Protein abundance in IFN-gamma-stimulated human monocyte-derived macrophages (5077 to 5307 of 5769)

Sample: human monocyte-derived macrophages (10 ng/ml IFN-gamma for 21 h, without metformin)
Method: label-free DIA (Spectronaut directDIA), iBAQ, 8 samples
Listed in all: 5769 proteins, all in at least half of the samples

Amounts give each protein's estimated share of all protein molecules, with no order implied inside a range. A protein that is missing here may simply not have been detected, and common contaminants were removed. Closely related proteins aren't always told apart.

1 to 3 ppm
ADAM19 (Disintegrin and metalloproteinase domain-containing protein 19); AKAP11 (A-kinase anchor protein 11); C1RL (Complement C1r subcomponent-like protein); DDX56 (Probable ATP-dependent RNA helicase DDX56); DMAP1 (DNA methyltransferase 1-associated protein 1); FADS1 (Acyl-CoA (8-3)-desaturase); HEATR5B (HEAT repeat-containing protein 5B); JAK3 (Tyrosine-protein kinase JAK3); MTMR3 (Phosphatidylinositol-3,5-bisphosphate 3-phosphatase MTMR3); NUP188 (Nucleoporin NUP188); PPP1R10 (Serine/threonine-protein phosphatase 1 regulatory subunit 10); PTK2 (Focal adhesion kinase 1); PTPRO (Receptor-type tyrosine-protein phosphatase O); PUS7 (Pseudouridylate synthase 7 homolog); PXDC1 (PX domain-containing protein 1); RARS2 (Probable arginine--tRNA ligase, mitochondrial); RNASEH2B (Ribonuclease H2 subunit B); SBF1 (Myotubularin-related protein 5); SCAF1 (Splicing factor, arginine/serine-rich 19); SECISBP2L (Selenocysteine insertion sequence-binding protein 2-like); SH3TC1 (SH3 domain and tetratricopeptide repeat-containing protein 1); TBC1D17 (TBC1 domain family member 17); TLR7 (Toll-like receptor 7); TRMT5 (tRNA (guanine(37)-N(1))-methyltransferase); TUT7 (Terminal uridylyltransferase 7); UACA (Uveal autoantigen with coiled-coil domains and ankyrin repeats); UBR1 (E3 ubiquitin-protein ligase UBR1); WASHC2C (WASH complex subunit 2C); XPO5 (Exportin-5).

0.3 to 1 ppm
ABCC4 (ATP-binding cassette sub-family C member 4); ACACB (Acetyl-CoA carboxylase 2); ACBD6 (Acyl-CoA-binding domain-containing protein 6); AFM (Afamin); AGO3 (Protein argonaute-3); ALG8 (Dolichyl pyrophosphate Glc1Man9GlcNAc2 alpha-1,3-glucosyltransferase); ANAPC2 (Anaphase-promoting complex subunit 2); ANAPC4 (Anaphase-promoting complex subunit 4); ANKRD17 (Ankyrin repeat domain-containing protein 17); AP3M2 (AP-3 complex subunit mu-2); AP4M1 (AP-4 complex subunit mu-1); APLP2 (Amyloid beta precursor like protein 2); APOL1 (Apolipoprotein L1); ATE1 (Arginyl-tRNA--protein transferase 1); B4GALT7 (Beta-1,4-galactosyltransferase 7); BLNK (B-cell linker protein); BRD2 (Bromodomain-containing protein 2); CACTIN (Splicing factor Cactin); CCDC88B (Coiled-coil domain-containing protein 88B).
CEBPZ (CCAAT/enhancer-binding protein zeta); CFLAR (CASP8 and FADD-like apoptosis regulator); CIAO3 (Cytosolic iron-sulfur assembly component 3); CLEC16A (Protein CLEC16A); CTSO (Cathepsin O); CXXC1 (CXXC-type zinc finger protein 1); DAPK2 (Death-associated protein kinase 2); DAPK3 (Death-associated protein kinase 3); DCAF1 (DDB1- and CUL4-associated factor 1); DIDO1 (Death-inducer obliterator 1); DNAJC16 (DnaJ homolog subfamily C member 16); DNAJC17 (DnaJ homolog subfamily C member 17); DNAJC21 (DnaJ homolog subfamily C member 21); DNMBP (Dynamin-binding protein); DPAGT1 (UDP-N-acetylglucosamine--dolichyl-phosphate N-acetylglucosaminephosphotransferase); DPH5 (Diphthine methyl ester synthase); ELP4 (Elongator complex protein 4); ENDOG (Endonuclease G, mitochondrial); ERI1 (3'-5' exoribonuclease 1).
EXOG (Nuclease EXOG, mitochondrial); EXT2 (Exostosin-2); FAM20B (Glycosaminoglycan xylosylkinase); FARS2 (Phenylalanine--tRNA ligase, mitochondrial); FBXO30 (F-box only protein 30); FTO (Alpha-ketoglutarate-dependent dioxygenase FTO); GCSH (Glycine cleavage system H protein, mitochondrial); GFM2 (Ribosome-releasing factor 2, mitochondrial); GIGYF1 (GRB10-interacting GYF protein 1); GLB1L (Beta-galactosidase-1-like protein); GORAB (RAB6-interacting golgin); GPALPP1 (GPALPP motifs-containing protein 1); GPATCH8 (G patch domain-containing protein 8); GPR180 (Integral membrane protein GPR180); GTF3C4 (General transcription factor 3C polypeptide 4); HEATR1 (HEAT repeat-containing protein 1); HEMK2 (Methyltransferase HEMK2); HPF1 (Histone PARylation factor 1); HPSE (Heparanase).
HSD3B7 (3 beta-hydroxysteroid dehydrogenase type 7); IKZF1 (DNA-binding protein Ikaros); INTS4 (Integrator complex subunit 4); IPO13 (Importin-13); ITFG1 (T-cell immunomodulatory protein); JUND (Transcription factor JunD); KBTBD11 (Kelch repeat and BTB domain-containing protein 11); KIAA0319L (Dyslexia-associated protein KIAA0319-like protein); KIF13A (Kinesin-like protein KIF13A); LIG3 (DNA ligase 3); LRRC7 (Leucine-rich repeat-containing protein 7); MAML2 (Mastermind-like protein 2); MAP3K5 (Mitogen-activated protein kinase kinase kinase 5); MAPK7 (Mitogen-activated protein kinase 7); MARCO (Macrophage receptor MARCO); MBD1 (Methyl-CpG-binding domain protein 1); MBOAT1 (Membrane-bound glycerophospholipid O-acyltransferase 1); MCOLN2 (Mucolipin-2); MDFIC (MyoD family inhibitor domain-containing protein).
MED1 (Mediator of RNA polymerase II transcription subunit 1); MED19 (Mediator of RNA polymerase II transcription subunit 19); MINDY1 (Ubiquitin carboxyl-terminal hydrolase MINDY-1); MKLN1 (Muskelin); MRPL10 (Large ribosomal subunit protein uL10m); MRPL52 (Large ribosomal subunit protein mL52); MSH6 (DNA mismatch repair protein Msh6); MTMR2 (Phosphatidylinositol-3,5-bisphosphate 3-phosphatase MTMR2); MYCBP2 (E3 ubiquitin-protein ligase MYCBP2); NAA35 (N-alpha-acetyltransferase 35, NatC auxiliary subunit); NAB1 (NGFI-A-binding protein 1); NCDN (Neurochondrin); NCKAP5L (Nck-associated protein 5-like); NCOR1 (Nuclear receptor corepressor 1); NEDD4L (E3 ubiquitin-protein ligase NEDD4-like); NEMP1 (Nuclear envelope integral membrane protein 1); NEU3 (Sialidase-3); NFKBIB (NF-kappa-B inhibitor beta); NGDN (Neuroguidin).
NIPBL (Nipped-B-like protein); NKRF (NF-kappa-B-repressing factor); NME6 (Nucleoside diphosphate kinase 6); NOC3L (Nucleolar complex protein 3 homolog); NOL10 (Nucleolar protein 10); NOP14 (Nucleolar protein 14); NOP53 (Ribosome biogenesis protein NOP53); NOP9 (Nucleolar protein 9); NSL1 (Kinetochore-associated protein NSL1 homolog); NSMCE1 (Non-structural maintenance of chromosomes element 1 homolog); PARG (Poly(ADP-ribose) glycohydrolase); PCF11 (Pre-mRNA cleavage complex 2 protein Pcf11); PGAP6 (Post-GPI attachment to proteins factor 6); PHIP (PH-interacting protein); PI4KB (Phosphatidylinositol 4-kinase beta); PIGB (GPI alpha-1,2-mannosyltransferase 3); PIK3C2A (Phosphatidylinositol 4-phosphate 3-kinase C2 domain-containing subunit alpha); PKN2 (Serine/threonine-protein kinase N2); PLCL2 (Inactive phospholipase C-like protein 2).
PLEK2 (Pleckstrin-2); PNPLA8 (Calcium-independent phospholipase A2-gamma); POLD3 (DNA polymerase delta subunit 3); POLR1F (DNA-directed RNA polymerase I subunit RPA43); POLR2D (DNA-directed RNA polymerase II subunit RPB4); POM121C (Nuclear envelope pore membrane protein POM 121C); PPBP (Platelet basic protein); PRKCI (Protein kinase C iota type); PTAR1 (Protein prenyltransferase alpha subunit repeat-containing protein 1); QRICH1 (Transcriptional regulator QRICH1); QRSL1 (Glutamyl-tRNA(Gln) amidotransferase subunit A, mitochondrial); RAI14 (Ankycorbin); RALGAPB (Ral GTPase-activating protein subunit beta); RANBP6 (Ran-binding protein 6); RBKS (Ribokinase); RCL1 (RNA 3'-terminal phosphate cyclase-like protein); RICTOR (Rapamycin-insensitive companion of mTOR); RILPL1 (RILP-like protein 1); RIN1 (Ras and Rab interactor 1).
RNF19B (E3 ubiquitin-protein ligase RNF19B); RRP7A (Ribosomal RNA-processing protein 7 homolog A); RRP8 (Ribosomal RNA-processing protein 8); RSF1 (Remodeling and spacing factor 1); RTL8C (Retrotransposon Gag-like protein 8C); RUNX1 (Runt-related transcription factor 1); RXRB (Retinoic acid receptor RXR-beta); S1PR2 (Sphingosine 1-phosphate receptor 2); SCD (Stearoyl-CoA desaturase); SEC14L1 (SEC14-like protein 1); SELENON (Selenoprotein N); SERPINF1 (Pigment epithelium-derived factor); SH3BP2 (SH3 domain-binding protein 2); SIRT3 (NAD-dependent protein deacetylase sirtuin-3, mitochondrial); SLC12A2 (Solute carrier family 12 member 2); SLC25A28 (Mitoferrin-2); SLC25A30 (Kidney mitochondrial carrier protein 1); SLC30A5 (Proton-coupled zinc antiporter SLC30A5); SLC9A1 (Sodium/hydrogen exchanger 1).
SMARCAL1 (SWI/SNF-related matrix-associated actin-dependent regulator of chromatin subfamily A-like protein 1); SMARCC1 (SWI/SNF complex subunit SMARCC1); SMC4 (Structural maintenance of chromosomes protein 4); SNX13 (Sorting nexin-13); SNX16 (Sorting nexin-16); SPATA20 (Spermatogenesis-associated protein 20); SPOUT1 (28S rRNA (uridine-N(3))-methyltransferase); SRBD1 (S1 RNA-binding domain-containing protein 1); SRFBP1 (Serum response factor-binding protein 1); STAG1 (Cohesin subunit SA-1); STK11 (Serine/threonine-protein kinase STK11); SUDS3 (Sin3 histone deacetylase corepressor complex component SDS3); SYNE1 (Nesprin-1); SYNPO2 (Synaptopodin-2); TAF5 (Transcription initiation factor TFIID subunit 5); TBC1D20 (TBC1 domain family member 20); TELO2 (Telomere length regulation protein TEL2 homolog); TEX10 (Testis-expressed protein 10); TFE3 (Transcription factor E3).
TIMM17A (Mitochondrial import inner membrane translocase subunit Tim17-A); TLE3 (Transducin-like enhancer protein 3); TMCC1 (Transmembrane and coiled-coil domains protein 1); TMCO4 (Transmembrane and coiled-coil domain-containing protein 4); TMEM135 (Transmembrane protein 135); TMEM201 (Transmembrane protein 201); TMEM245 (Transmembrane protein 245); TMEM87A (Transmembrane protein 87A); TNK2 (Activated CDC42 kinase 1); TRAF3 (TNF receptor-associated factor 3); TRIO (Triple functional domain protein); TRMT6 (tRNA (adenine(58)-N(1))-methyltransferase non-catalytic subunit TRM6); TRPM2 (Transient receptor potential cation channel subfamily M member 2); TSC2 (Tuberin); TTC7A (Tetratricopeptide repeat protein 7A); TXNL4B (Thioredoxin-like protein 4B); UBR2 (E3 ubiquitin-protein ligase UBR2); USP32 (Ubiquitin carboxyl-terminal hydrolase 32); UTP3 (Something about silencing protein 10).
VAV2 (Guanine nucleotide exchange factor VAV2); WDFY3 (WD repeat and FYVE domain-containing protein 3); WDR24 (GATOR2 complex protein WDR24); WDR3 (WD repeat-containing protein 3); WDR4 (tRNA (guanine-N(7)-)-methyltransferase non-catalytic subunit WDR4); WDR47 (WD repeat-containing protein 47); ZC3H13 (Zinc finger CCCH domain-containing protein 13); ZFP36 (mRNA decay activator protein ZFP36); ZFP91 (E3 ubiquitin-protein ligase ZFP91); ZMYND8 (MYND-type zinc finger-containing chromatin reader ZMYND8); ZNF148 (Zinc finger protein 148); ZNF24 (Zinc finger protein 24).